# Adenosylhomocysteinase-like 2 (AhcyL2), Drosophila melanogaster [P50245]

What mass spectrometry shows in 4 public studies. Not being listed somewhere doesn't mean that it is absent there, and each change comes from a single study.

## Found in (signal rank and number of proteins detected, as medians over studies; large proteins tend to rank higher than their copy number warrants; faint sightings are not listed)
* midgut | no. 1100 of 1900 (2 studies, 500 to 1600)
* larva | no. 3000 of 5100 (2 studies, 2400 to 3500)
* prepupa | no. 3500 of 6900 (1 study)